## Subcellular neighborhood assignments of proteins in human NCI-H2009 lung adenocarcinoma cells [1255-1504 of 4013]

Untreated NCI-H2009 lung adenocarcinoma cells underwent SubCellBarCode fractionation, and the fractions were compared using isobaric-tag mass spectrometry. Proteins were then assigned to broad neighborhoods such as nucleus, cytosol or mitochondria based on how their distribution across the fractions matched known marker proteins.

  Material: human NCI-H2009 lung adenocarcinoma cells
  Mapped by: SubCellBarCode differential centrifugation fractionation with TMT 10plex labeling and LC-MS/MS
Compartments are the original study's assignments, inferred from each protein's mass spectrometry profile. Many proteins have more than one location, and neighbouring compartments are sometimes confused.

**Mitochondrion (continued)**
{"Symbol": "IMMP1L", "Name": "Mitochondrial inner membrane protease subunit 1", "Note": ""}
{"Symbol": "IMMP2L", "Name": "Mitochondrial inner membrane protease subunit 2", "Note": ""}
{"Symbol": "IMMT", "Name": "MICOS complex subunit MIC60", "Note": ""}
{"Symbol": "ISOC2", "Name": "Isochorismatase domain-containing protein 2", "Note": "UniProt gives cytoplasm and nucleus"}
{"Symbol": "IVD", "Name": "Isovaleryl-CoA dehydrogenase, mitochondrial", "Note": ""}
{"Symbol": "KANK1", "Name": "KN motif and ankyrin repeat domain-containing protein 1", "Note": "UniProt gives cytoplasm and cell cortex"}
{"Symbol": "KDF1", "Name": "Keratinocyte differentiation factor 1", "Note": "UniProt gives cytoplasm and cell junction"}
{"Symbol": "KRT7", "Name": "Keratin, type II cytoskeletal 7", "Note": "UniProt gives cytoplasm"}
{"Symbol": "L2HGDH", "Name": "L-2-hydroxyglutarate dehydrogenase, mitochondrial", "Note": ""}
{"Symbol": "LETM1", "Name": "Mitochondrial proton/calcium exchanger protein", "Note": ""}
{"Symbol": "LETMD1", "Name": "LETM1 domain-containing protein 1", "Note": ""}
{"Symbol": "LONP1", "Name": "Lon protease homolog, mitochondrial", "Note": ""}
{"Symbol": "LRPPRC", "Name": "Leucine-rich PPR motif-containing protein, mitochondrial", "Note": ""}
{"Symbol": "LYRM1", "Name": "LYR motif-containing protein 1", "Note": "UniProt gives nucleus"}
{"Symbol": "LYRM7", "Name": "Complex III assembly factor LYRM7", "Note": ""}
{"Symbol": "MAGOHB", "Name": "Protein mago nashi homolog 2", "Note": "UniProt gives nucleus"}
{"Symbol": "MAIP1", "Name": "m-AAA protease-interacting protein 1, mitochondrial", "Note": ""}
{"Symbol": "MAOA", "Name": "Amine oxidase [flavin-containing] A", "Note": ""}
{"Symbol": "MAOB", "Name": "Amine oxidase [flavin-containing] B", "Note": ""}
{"Symbol": "MAVS", "Name": "Mitochondrial antiviral-signaling protein", "Note": ""}
{"Symbol": "MCAT", "Name": "Malonyl-CoA-acyl carrier protein transacylase, mitochondrial", "Note": ""}
{"Symbol": "MCEE", "Name": "Methylmalonyl-CoA epimerase, mitochondrial", "Note": ""}
{"Symbol": "MCU", "Name": "Calcium uniporter protein, mitochondrial", "Note": ""}
{"Symbol": "MCUB", "Name": "Calcium uniporter regulatory subunit MCUb, mitochondrial", "Note": ""}
{"Symbol": "MCUR1", "Name": "Mitochondrial calcium uniporter regulator 1", "Note": ""}
{"Symbol": "MDH2", "Name": "Malate dehydrogenase, mitochondrial", "Note": ""}
{"Symbol": "MDM1", "Name": "Nuclear protein MDM1", "Note": "UniProt gives nucleus and cytoplasm"}
{"Symbol": "MECR", "Name": "Enoyl-[acyl-carrier-protein] reductase, mitochondrial", "Note": ""}
{"Symbol": "METAP1D", "Name": "Methionine aminopeptidase 1D, mitochondrial", "Note": ""}
{"Symbol": "METTL15", "Name": "12S rRNA N(4)-cytidine methyltransferase METTL15", "Note": ""}
{"Symbol": "METTL8", "Name": "tRNA N(3)-cytidine methyltransferase METTL8, mitochondrial", "Note": ""}
{"Symbol": "MFF", "Name": "Mitochondrial fission factor", "Note": ""}
{"Symbol": "MFN1", "Name": "Mitofusin-1", "Note": ""}
{"Symbol": "MFN2", "Name": "Mitofusin-2", "Note": ""}
{"Symbol": "MGME1", "Name": "Mitochondrial genome maintenance exonuclease 1", "Note": ""}
{"Symbol": "MGST3", "Name": "Glutathione S-transferase 3, mitochondrial", "Note": ""}
{"Symbol": "MICU1", "Name": "Calcium uptake protein 1, mitochondrial", "Note": ""}
{"Symbol": "MICU2", "Name": "Calcium uptake protein 2, mitochondrial", "Note": ""}
{"Symbol": "MICU3", "Name": "Calcium uptake protein 3, mitochondrial", "Note": ""}
{"Symbol": "MIEF1", "Name": "Mitochondrial ribosome and complex I assembly factor AltMIEF1", "Note": ""}
{"Symbol": "MIGA1", "Name": "Mitoguardin 1", "Note": ""}
{"Symbol": "MIGA2", "Name": "Mitoguardin 2", "Note": ""}
{"Symbol": "MIIP", "Name": "Migration and invasion-inhibitory protein", "Note": ""}
{"Symbol": "MIPEP", "Name": "Mitochondrial intermediate peptidase", "Note": ""}
{"Symbol": "MISP", "Name": "Mitotic interactor and substrate of PLK1", "Note": "UniProt gives cell junction and focal adhesion"}
{"Symbol": "MKKS", "Name": "Molecular chaperone MKKS", "Note": "UniProt gives cytoplasm and cytoskeleton"}
{"Symbol": "MLLT11", "Name": "Protein AF1q", "Note": "UniProt gives nucleus and cytoplasm"}
{"Symbol": "MMAB", "Name": "Corrinoid adenosyltransferase MMAB", "Note": ""}
{"Symbol": "MMP24OS", "Name": "Protein MMP24OS", "Note": ""}
{"Symbol": "MPC2", "Name": "Mitochondrial pyruvate carrier 2", "Note": ""}
{"Symbol": "MPV17", "Name": "Mitochondrial inner membrane protein Mpv17", "Note": ""}
{"Symbol": "MRM2", "Name": "rRNA methyltransferase 2, mitochondrial", "Note": ""}
{"Symbol": "MSRB2", "Name": "Methionine-R-sulfoxide reductase B2, mitochondrial", "Note": ""}
{"Symbol": "MT-CO1", "Name": "Cytochrome c oxidase subunit 1", "Note": ""}
{"Symbol": "MT-CO2", "Name": "Cytochrome c oxidase subunit 2", "Note": ""}
{"Symbol": "MT-CO3", "Name": "Cytochrome c oxidase subunit 3", "Note": ""}
{"Symbol": "MT-CYB", "Name": "Cytochrome b", "Note": ""}
{"Symbol": "MT-ND1", "Name": "NADH-ubiquinone oxidoreductase chain 1", "Note": ""}
{"Symbol": "MT-ND2", "Name": "NADH-ubiquinone oxidoreductase chain 2", "Note": ""}
{"Symbol": "MT-ND3", "Name": "NADH-ubiquinone oxidoreductase chain 3", "Note": ""}
{"Symbol": "MT-ND5", "Name": "NADH-ubiquinone oxidoreductase chain 5", "Note": ""}
{"Symbol": "MT-ND6", "Name": "NADH-ubiquinone oxidoreductase chain 6", "Note": ""}
{"Symbol": "MTCH1", "Name": "Mitochondrial carrier homolog 1", "Note": ""}
{"Symbol": "MTCH2", "Name": "Mitochondrial carrier homolog 2", "Note": ""}
{"Symbol": "MTERF2", "Name": "Transcription termination factor 2, mitochondrial", "Note": ""}
{"Symbol": "MTERF4", "Name": "Transcription termination factor 4, mitochondrial", "Note": ""}
{"Symbol": "MTFMT", "Name": "Methionyl-tRNA formyltransferase, mitochondrial", "Note": ""}
{"Symbol": "MTFP1", "Name": "Mitochondrial fission process protein 1", "Note": ""}
{"Symbol": "MTFR1", "Name": "Mitochondrial fission regulator 1", "Note": ""}
{"Symbol": "MTFR2", "Name": "Mitochondrial fission regulator 2", "Note": ""}
{"Symbol": "MTG2", "Name": "Mitochondrial ribosome-associated GTPase 2", "Note": ""}
{"Symbol": "MTHFD1L", "Name": "Monofunctional C1-tetrahydrofolate synthase, mitochondrial", "Note": ""}
{"Symbol": "MTHFD2", "Name": "Bifunctional methylenetetrahydrofolate dehydrogenase/cyclohydrolase, mitochondrial", "Note": ""}
{"Symbol": "MTIF3", "Name": "Translation initiation factor IF-3, mitochondrial", "Note": ""}
{"Symbol": "MTO1", "Name": "5-taurinomethyluridine-[tRNA] synthase subunit MTO1, mitochondrial", "Note": ""}
{"Symbol": "MTRF1", "Name": "Peptide chain release factor 1, mitochondrial", "Note": ""}
{"Symbol": "MTX1", "Name": "Metaxin-1", "Note": ""}
{"Symbol": "MTX2", "Name": "Metaxin-2", "Note": ""}
{"Symbol": "MTX3", "Name": "Metaxin-3", "Note": ""}
{"Symbol": "MUL1", "Name": "Mitochondrial ubiquitin ligase activator of NFKB 1", "Note": ""}
{"Symbol": "MYH15", "Name": "Myosin-15", "Note": "UniProt gives cytoplasm and myofibril"}
{"Symbol": "MYO19", "Name": "Unconventional myosin-XIX", "Note": ""}
{"Symbol": "MYO7B", "Name": "Unconventional myosin-VIIb", "Note": "UniProt gives cytoplasm and cytoskeleton"}
{"Symbol": "NDUFA10", "Name": "NADH dehydrogenase [ubiquinone] 1 alpha subcomplex subunit 10, mitochondrial", "Note": ""}
{"Symbol": "NDUFA11", "Name": "NADH dehydrogenase [ubiquinone] 1 alpha subcomplex subunit 11", "Note": ""}
{"Symbol": "NDUFA13", "Name": "NADH dehydrogenase [ubiquinone] 1 alpha subcomplex subunit 13", "Note": ""}
{"Symbol": "NDUFA2", "Name": "NADH dehydrogenase [ubiquinone] 1 alpha subcomplex subunit 2", "Note": ""}
{"Symbol": "NDUFA4", "Name": "Cytochrome c oxidase subunit NDUFA4", "Note": ""}
{"Symbol": "NDUFA5", "Name": "NADH dehydrogenase [ubiquinone] 1 alpha subcomplex subunit 5", "Note": ""}
{"Symbol": "NDUFA6", "Name": "NADH dehydrogenase [ubiquinone] 1 alpha subcomplex subunit 6", "Note": ""}
{"Symbol": "NDUFA8", "Name": "NADH dehydrogenase [ubiquinone] 1 alpha subcomplex subunit 8", "Note": ""}
{"Symbol": "NDUFA9", "Name": "NADH dehydrogenase [ubiquinone] 1 alpha subcomplex subunit 9, mitochondrial", "Note": ""}
{"Symbol": "NDUFAB1", "Name": "Acyl carrier protein, mitochondrial", "Note": ""}
{"Symbol": "NDUFAF1", "Name": "Complex I intermediate-associated protein 30, mitochondrial", "Note": ""}
{"Symbol": "NDUFAF2", "Name": "NADH dehydrogenase [ubiquinone] 1 alpha subcomplex assembly factor 2", "Note": ""}
{"Symbol": "NDUFAF3", "Name": "NADH dehydrogenase [ubiquinone] 1 alpha subcomplex assembly factor 3", "Note": ""}
{"Symbol": "NDUFAF4", "Name": "NADH dehydrogenase [ubiquinone] 1 alpha subcomplex assembly factor 4", "Note": ""}
{"Symbol": "NDUFAF6", "Name": "NADH dehydrogenase (ubiquinone) complex I, assembly factor 6", "Note": ""}
{"Symbol": "NDUFAF7", "Name": "Protein arginine methyltransferase NDUFAF7, mitochondrial", "Note": ""}
{"Symbol": "NDUFB1", "Name": "NADH dehydrogenase [ubiquinone] 1 beta subcomplex subunit 1", "Note": ""}
{"Symbol": "NDUFB10", "Name": "NADH dehydrogenase [ubiquinone] 1 beta subcomplex subunit 10", "Note": ""}
{"Symbol": "NDUFB11", "Name": "NADH dehydrogenase [ubiquinone] 1 beta subcomplex subunit 11, mitochondrial", "Note": ""}
{"Symbol": "NDUFB3", "Name": "NADH dehydrogenase [ubiquinone] 1 beta subcomplex subunit 3", "Note": ""}
{"Symbol": "NDUFB4", "Name": "NADH dehydrogenase [ubiquinone] 1 beta subcomplex subunit 4", "Note": ""}
{"Symbol": "NDUFB5", "Name": "NADH dehydrogenase [ubiquinone] 1 beta subcomplex subunit 5, mitochondrial", "Note": ""}
{"Symbol": "NDUFB6", "Name": "NADH dehydrogenase [ubiquinone] 1 beta subcomplex subunit 6", "Note": ""}
{"Symbol": "NDUFB7", "Name": "NADH dehydrogenase [ubiquinone] 1 beta subcomplex subunit 7", "Note": ""}
{"Symbol": "NDUFB8", "Name": "NADH dehydrogenase [ubiquinone] 1 beta subcomplex subunit 8, mitochondrial", "Note": ""}
{"Symbol": "NDUFB9", "Name": "NADH dehydrogenase [ubiquinone] 1 beta subcomplex subunit 9", "Note": ""}
{"Symbol": "NDUFC1", "Name": "NADH dehydrogenase [ubiquinone] 1 subunit C1, mitochondrial", "Note": ""}
{"Symbol": "NDUFC2", "Name": "NADH dehydrogenase [ubiquinone] 1 subunit C2", "Note": ""}
{"Symbol": "NDUFS1", "Name": "NADH-ubiquinone oxidoreductase 75 kDa subunit, mitochondrial", "Note": ""}
{"Symbol": "NDUFS2", "Name": "NADH dehydrogenase [ubiquinone] iron-sulfur protein 2, mitochondrial", "Note": ""}
{"Symbol": "NDUFS3", "Name": "NADH dehydrogenase [ubiquinone] iron-sulfur protein 3, mitochondrial", "Note": ""}
{"Symbol": "NDUFS4", "Name": "NADH dehydrogenase [ubiquinone] iron-sulfur protein 4, mitochondrial", "Note": ""}
{"Symbol": "NDUFS5", "Name": "NADH dehydrogenase [ubiquinone] iron-sulfur protein 5", "Note": ""}
{"Symbol": "NDUFS6", "Name": "NADH dehydrogenase [ubiquinone] iron-sulfur protein 6, mitochondrial", "Note": ""}
{"Symbol": "NDUFS7", "Name": "NADH dehydrogenase [ubiquinone] iron-sulfur protein 7, mitochondrial", "Note": ""}
{"Symbol": "NDUFS8", "Name": "NADH dehydrogenase [ubiquinone] iron-sulfur protein 8, mitochondrial", "Note": ""}
{"Symbol": "NDUFV1", "Name": "NADH dehydrogenase [ubiquinone] flavoprotein 1, mitochondrial", "Note": ""}
{"Symbol": "NDUFV2", "Name": "NADH dehydrogenase [ubiquinone] flavoprotein 2, mitochondrial", "Note": ""}
{"Symbol": "NDUFV3", "Name": "NADH dehydrogenase [ubiquinone] flavoprotein 3, mitochondrial", "Note": ""}
{"Symbol": "NEFL", "Name": "Neurofilament light polypeptide", "Note": "UniProt gives cell projection and axon"}
{"Symbol": "NFS1", "Name": "Cysteine desulfurase", "Note": ""}
{"Symbol": "NFU1", "Name": "NFU1 iron-sulfur cluster scaffold homolog, mitochondrial", "Note": ""}
{"Symbol": "NIN", "Name": "Ninein", "Note": "UniProt gives cytoplasm and cytoskeleton"}
{"Symbol": "NIPSNAP1", "Name": "Protein NipSnap homolog 1", "Note": ""}
{"Symbol": "NIPSNAP2", "Name": "Protein NipSnap homolog 2", "Note": ""}
{"Symbol": "NIPSNAP3A", "Name": "Protein NipSnap homolog 3A", "Note": "UniProt gives cytoplasm and cytosol"}
{"Symbol": "NLRX1", "Name": "NLR family member X1", "Note": ""}
{"Symbol": "NME3", "Name": "Nucleoside diphosphate kinase 3", "Note": ""}
{"Symbol": "NME6", "Name": "Nucleoside diphosphate kinase 6", "Note": ""}
{"Symbol": "NNT", "Name": "NAD(P) transhydrogenase, mitochondrial", "Note": ""}
{"Symbol": "NOS1AP", "Name": "Carboxyl-terminal PDZ ligand of neuronal nitric oxide synthase protein", "Note": "UniProt gives cell projection and filopodium"}
{"Symbol": "NRAS", "Name": "GTPase NRas", "Note": "UniProt gives cell membrane and Golgi"}
{"Symbol": "NSUN3", "Name": "tRNA (cytosine(34)-C(5))-methyltransferase, mitochondrial", "Note": ""}
{"Symbol": "NT5C3A", "Name": "Cytosolic 5'-nucleotidase 3A", "Note": "UniProt gives cytoplasm and endoplasmic reticulum"}
{"Symbol": "NT5DC2", "Name": "5'-nucleotidase domain-containing protein 2", "Note": "UniProt gives cytoplasm"}
{"Symbol": "NUBPL", "Name": "Iron-sulfur cluster transfer protein NUBPL", "Note": ""}
{"Symbol": "NUP214", "Name": "Nuclear pore complex protein Nup214", "Note": "UniProt gives nucleus and nuclear pore complex"}
{"Symbol": "NUP62", "Name": "Nuclear pore glycoprotein p62", "Note": "UniProt gives nucleus and nuclear pore complex"}
{"Symbol": "NUP88", "Name": "Nuclear pore complex protein Nup88", "Note": "UniProt gives nucleus and nuclear pore complex"}
{"Symbol": "OAT", "Name": "Ornithine aminotransferase, mitochondrial", "Note": ""}
{"Symbol": "OCIAD1", "Name": "OCIA domain-containing protein 1", "Note": "UniProt gives endosome"}
{"Symbol": "OCIAD2", "Name": "OCIA domain-containing protein 2", "Note": ""}
{"Symbol": "ODF2", "Name": "Outer dense fiber protein 2", "Note": "UniProt gives cytoplasm and cytoskeleton"}
{"Symbol": "OMA1", "Name": "Metalloendopeptidase OMA1, mitochondrial", "Note": ""}
{"Symbol": "OPA1", "Name": "Dynamin-like GTPase OPA1, mitochondrial", "Note": ""}
{"Symbol": "OPA3", "Name": "Optic atrophy 3 protein", "Note": ""}
{"Symbol": "ORAI1", "Name": "Calcium release-activated calcium channel protein 1", "Note": "UniProt gives cell membrane and basolateral cell membrane"}
{"Symbol": "OSGEPL1", "Name": "tRNA N6-adenosine threonylcarbamoyltransferase, mitochondrial", "Note": ""}
{"Symbol": "OXA1L", "Name": "Mitochondrial inner membrane protein OXA1L", "Note": ""}
{"Symbol": "OXLD1", "Name": "Oxidoreductase-like domain-containing protein 1", "Note": ""}
{"Symbol": "OXNAD1", "Name": "Oxidoreductase NAD-binding domain-containing protein 1", "Note": ""}
{"Symbol": "PARS2", "Name": "Probable proline--tRNA ligase, mitochondrial", "Note": ""}
{"Symbol": "PDF", "Name": "Peptide deformylase, mitochondrial", "Note": ""}
{"Symbol": "PDK1", "Name": "[Pyruvate dehydrogenase (acetyl-transferring)] kinase isozyme 1, mitochondrial", "Note": ""}
{"Symbol": "PDK2", "Name": "[Pyruvate dehydrogenase (acetyl-transferring)] kinase isozyme 2, mitochondrial", "Note": ""}
{"Symbol": "PDK3", "Name": "[Pyruvate dehydrogenase (acetyl-transferring)] kinase isozyme 3, mitochondrial", "Note": ""}
{"Symbol": "PDP1", "Name": "[Pyruvate dehydrogenase [acetyl-transferring]]-phosphatase 1, mitochondrial", "Note": ""}
{"Symbol": "PDSS1", "Name": "All trans-polyprenyl-diphosphate synthase PDSS1", "Note": ""}
{"Symbol": "PDSS2", "Name": "All trans-polyprenyl-diphosphate synthase PDSS2", "Note": ""}
{"Symbol": "PET117", "Name": "Protein PET117 homolog, mitochondrial", "Note": ""}
{"Symbol": "PGAM5", "Name": "Serine/threonine-protein phosphatase PGAM5, mitochondrial", "Note": ""}
{"Symbol": "PGS1", "Name": "CDP-diacylglycerol--glycerol-3-phosphate 3-phosphatidyltransferase, mitochondrial", "Note": ""}
{"Symbol": "PHB", "Name": "Prohibitin", "Note": ""}
{"Symbol": "PHB2", "Name": "Prohibitin-2", "Note": ""}
{"Symbol": "PIGBOS1", "Name": "Protein PIGBOS1", "Note": ""}
{"Symbol": "PISD", "Name": "Phosphatidylserine decarboxylase proenzyme, mitochondrial", "Note": ""}
{"Symbol": "PKP2", "Name": "Plakophilin-2", "Note": "UniProt gives nucleus and cell junction"}
{"Symbol": "PKP4", "Name": "Plakophilin-4", "Note": "UniProt gives cell junction and desmosome"}
{"Symbol": "PLEKHA5", "Name": "Pleckstrin homology domain-containing family A member 5", "Note": "UniProt gives cytoplasm"}
{"Symbol": "PLEKHA6", "Name": "Pleckstrin homology domain-containing family A member 6", "Note": ""}
{"Symbol": "PLGRKT", "Name": "Plasminogen receptor (KT)", "Note": "UniProt gives cell membrane"}
{"Symbol": "PMPCA", "Name": "Mitochondrial-processing peptidase subunit alpha", "Note": ""}
{"Symbol": "PMPCB", "Name": "Mitochondrial-processing peptidase subunit beta", "Note": ""}
{"Symbol": "PNPLA4", "Name": "Patatin-like phospholipase domain-containing protein 4", "Note": ""}
{"Symbol": "PNPLA8", "Name": "Calcium-independent phospholipase A2-gamma", "Note": ""}
{"Symbol": "POC1B", "Name": "POC1 centriolar protein homolog B", "Note": "UniProt gives cytoplasm and cytoskeleton"}
{"Symbol": "POC5", "Name": "Centrosomal protein POC5", "Note": "UniProt gives cytoplasm and cytoskeleton"}
{"Symbol": "POF1B", "Name": "Protein POF1B", "Note": "UniProt gives cell junction and tight junction"}
{"Symbol": "POLDIP2", "Name": "Polymerase delta-interacting protein 2", "Note": ""}
{"Symbol": "POSTN", "Name": "Periostin", "Note": "UniProt gives Golgi and secreted"}
{"Symbol": "PPDPF", "Name": "Pancreatic progenitor cell differentiation and proliferation factor", "Note": ""}
{"Symbol": "PPIF", "Name": "Peptidyl-prolyl cis-trans isomerase F, mitochondrial", "Note": ""}
{"Symbol": "PPOX", "Name": "Protoporphyrinogen oxidase", "Note": ""}
{"Symbol": "PTCD2", "Name": "Pentatricopeptide repeat-containing protein 2, mitochondrial", "Note": ""}
{"Symbol": "PTGES2", "Name": "Prostaglandin E synthase 2", "Note": "UniProt gives Golgi and cytoplasm"}
{"Symbol": "PTPMT1", "Name": "Phosphatidylglycerophosphatase and protein-tyrosine phosphatase 1", "Note": ""}
{"Symbol": "PXDN", "Name": "Peroxidasin homolog", "Note": "UniProt gives secreted and extracellular space"}
{"Symbol": "PYCR2", "Name": "Pyrroline-5-carboxylate reductase 2", "Note": ""}
{"Symbol": "PYURF", "Name": "Protein preY, mitochondrial", "Note": ""}
{"Symbol": "RANBP2", "Name": "E3 SUMO-protein ligase RanBP2", "Note": "UniProt gives nucleus and nuclear pore complex"}
{"Symbol": "RARS2", "Name": "Probable arginine--tRNA ligase, mitochondrial", "Note": ""}
{"Symbol": "RDH13", "Name": "Retinol dehydrogenase 13", "Note": ""}
{"Symbol": "RFX2", "Name": "DNA-binding protein RFX2", "Note": "UniProt gives nucleus and cytoplasm"}
{"Symbol": "RGPD8", "Name": "RANBP2-like and GRIP domain-containing protein 8", "Note": ""}
{"Symbol": "RHOT1", "Name": "Mitochondrial Rho GTPase 1", "Note": ""}
{"Symbol": "RHOT2", "Name": "Mitochondrial Rho GTPase 2", "Note": ""}
{"Symbol": "RMDN2", "Name": "Regulator of microtubule dynamics protein 2", "Note": "UniProt gives membrane and cytoplasm"}
{"Symbol": "RMDN3", "Name": "Regulator of microtubule dynamics protein 3", "Note": ""}
{"Symbol": "RMND1", "Name": "Required for meiotic nuclear division protein 1 homolog", "Note": ""}
{"Symbol": "RP1", "Name": "Oxygen-regulated protein 1", "Note": "UniProt gives cytoplasm and cytoskeleton"}
{"Symbol": "RSAD1", "Name": "Radical S-adenosyl methionine domain-containing protein 1, mitochondrial", "Note": ""}
{"Symbol": "RTN4IP1", "Name": "NAD(P)H oxidoreductase RTN4IP1, mitochondrial", "Note": ""}
{"Symbol": "SAMM50", "Name": "Sorting and assembly machinery component 50 homolog", "Note": ""}
{"Symbol": "SCO1", "Name": "Protein SCO1 homolog, mitochondrial", "Note": ""}
{"Symbol": "SCRIB", "Name": "Protein scribble homolog", "Note": "UniProt gives cell membrane and cell junction"}
{"Symbol": "SDHA", "Name": "Succinate dehydrogenase [ubiquinone] flavoprotein subunit, mitochondrial", "Note": ""}
{"Symbol": "SDHB", "Name": "Succinate dehydrogenase [ubiquinone] iron-sulfur subunit, mitochondrial", "Note": ""}
{"Symbol": "SDHC", "Name": "Succinate dehydrogenase cytochrome b560 subunit, mitochondrial", "Note": ""}
{"Symbol": "SDR39U1", "Name": "Epimerase family protein SDR39U1", "Note": ""}
{"Symbol": "SERAC1", "Name": "Protein SERAC1", "Note": ""}
{"Symbol": "SETD9", "Name": "SET domain-containing protein 9", "Note": ""}
{"Symbol": "SFXN1", "Name": "Sideroflexin-1", "Note": ""}
{"Symbol": "SFXN2", "Name": "Sideroflexin-2", "Note": ""}
{"Symbol": "SFXN3", "Name": "Sideroflexin-3", "Note": ""}
{"Symbol": "SFXN4", "Name": "Sideroflexin-4", "Note": ""}
{"Symbol": "SFXN5", "Name": "Sideroflexin-5", "Note": ""}
{"Symbol": "SIPA1L1", "Name": "Signal-induced proliferation-associated 1-like protein 1", "Note": "UniProt gives cytoplasm and cytoskeleton"}
{"Symbol": "SIRT3", "Name": "NAD-dependent protein deacetylase sirtuin-3, mitochondrial", "Note": ""}
{"Symbol": "SLC1A3", "Name": "Excitatory amino acid transporter 1", "Note": "UniProt gives cell membrane"}
{"Symbol": "SLC25A1", "Name": "Tricarboxylate transport protein, mitochondrial", "Note": ""}
{"Symbol": "SLC25A10", "Name": "Mitochondrial dicarboxylate carrier", "Note": ""}
{"Symbol": "SLC25A11", "Name": "Mitochondrial 2-oxoglutarate/malate carrier protein", "Note": ""}
{"Symbol": "SLC25A12", "Name": "Electrogenic aspartate/glutamate antiporter SLC25A12, mitochondrial", "Note": ""}
{"Symbol": "SLC25A13", "Name": "Electrogenic aspartate/glutamate antiporter SLC25A13, mitochondrial", "Note": ""}
{"Symbol": "SLC25A15", "Name": "Mitochondrial ornithine transporter 1", "Note": ""}
{"Symbol": "SLC25A16", "Name": "Solute carrier family 25 member 16", "Note": ""}
{"Symbol": "SLC25A19", "Name": "Mitochondrial thiamine pyrophosphate carrier", "Note": ""}
{"Symbol": "SLC25A20", "Name": "Mitochondrial carnitine/acylcarnitine carrier protein", "Note": ""}
{"Symbol": "SLC25A21", "Name": "Mitochondrial 2-oxodicarboxylate carrier", "Note": ""}
{"Symbol": "SLC25A22", "Name": "Mitochondrial glutamate carrier 1", "Note": ""}
{"Symbol": "SLC25A23", "Name": "Mitochondrial adenyl nucleotide antiporter SLC25A23", "Note": ""}
{"Symbol": "SLC25A24", "Name": "Mitochondrial adenyl nucleotide antiporter SLC25A24", "Note": ""}
{"Symbol": "SLC25A25", "Name": "Mitochondrial adenyl nucleotide antiporter SLC25A25", "Note": ""}
{"Symbol": "SLC25A28", "Name": "Mitoferrin-2", "Note": ""}
{"Symbol": "SLC25A29", "Name": "Mitochondrial basic amino acids transporter", "Note": ""}
{"Symbol": "SLC25A3", "Name": "Solute carrier family 25 member 3", "Note": ""}
{"Symbol": "SLC25A30", "Name": "Kidney mitochondrial carrier protein 1", "Note": ""}
{"Symbol": "SLC25A33", "Name": "Solute carrier family 25 member 33", "Note": ""}
{"Symbol": "SLC25A35", "Name": "Solute carrier family 25 member 35", "Note": ""}
{"Symbol": "SLC25A36", "Name": "Solute carrier family 25 member 36", "Note": ""}
{"Symbol": "SLC25A4", "Name": "ADP/ATP translocase 1", "Note": ""}
{"Symbol": "SLC25A40", "Name": "Mitochondrial glutathione transporter SLC25A40", "Note": ""}
{"Symbol": "SLC25A43", "Name": "Solute carrier family 25 member 43", "Note": ""}
{"Symbol": "SLC25A44", "Name": "Solute carrier family 25 member 44", "Note": ""}
{"Symbol": "SLC25A46", "Name": "Mitochondrial outer membrane protein SLC25A46", "Note": ""}
{"Symbol": "SLC25A5", "Name": "ADP/ATP translocase 2", "Note": ""}
{"Symbol": "SLC25A6", "Name": "ADP/ATP translocase 3", "Note": ""}